# Syk Tyrosine-protein kinase SYK, Rattus norvegicus [Q64725]

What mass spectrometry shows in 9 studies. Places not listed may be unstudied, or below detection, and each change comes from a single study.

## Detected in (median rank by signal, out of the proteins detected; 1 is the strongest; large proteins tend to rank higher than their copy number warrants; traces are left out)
- NR8383 cells [rank 730 of 3700 (2 studies, 680 to 790)]
- spleen [rank 740 of 2600 (1 study)]
- biotube graft [rank 580 of 1600 (1 study)]
- NR8383 macrophages [rank 720 of 1300 (1 study)]
- frontal cortex [rank 4200 of 6700 (1 study)]
- INS-1E cells [rank 6100 of 10000 (1 study)]

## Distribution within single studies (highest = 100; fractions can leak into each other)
- spleen 100, lung 11
- fractions of INS-1E cells: cytoplasm 100, whole 30, membranes 6, nucleus 5

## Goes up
- hippocampus of 8.5-month-old male rats; NHE6 knockout vs wild type: 1.4-fold (n=7)

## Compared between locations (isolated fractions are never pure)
- femoral bone tissue of rats; defect callus with scaffold vs contralateral bone, diabetic rats, 21 days: 1.6-fold lower (n=4)
- Rattus norvegicus INS-1E cells; cytoplasm vs total lysate: 2.4-fold higher (n=3)